Small molecules in a methanol–water extract of human feces (Q Exactive, C18 reversed phase)

A stool sample from an adult man was extracted in methanol–water, cleaned up on a reversed-phase solid-phase cartridge and profiled by untargeted LC-MS/MS in positive mode. The sample served as one of four parent materials in a benchmark built to test how well computational methods group samples by chemical composition. Compounds were named by matching fragment spectra to reference libraries.

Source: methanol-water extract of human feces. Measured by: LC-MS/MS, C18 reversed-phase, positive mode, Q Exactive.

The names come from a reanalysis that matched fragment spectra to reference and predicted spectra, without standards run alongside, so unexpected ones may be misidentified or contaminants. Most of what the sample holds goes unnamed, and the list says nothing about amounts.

12-Ketolithocholic acid; 24-Oxocholesterol; Amlodipine; Benazeprilat; Carnosol; Curcumin; Demethoxycurcumin; Enterolactone; Lithocholic acid; Loliolide; Lumichrome; N1-Acetylspermidine.
Piperine; Riboflavin; Sinapine; Tetrahydroharman-3-carboxylic acid; Trihydroxycholestanoic acid.

Secondary bile acids such as lithocholic and 12-ketolithocholic acid appear alongside diet-derived compounds, including piperine from black pepper, curcuminoids from turmeric and carnosol from rosemary. Enterolactone is a lignan made by gut bacteria from plant precursors. Each name rests on a single run, so individual identifications are tentative.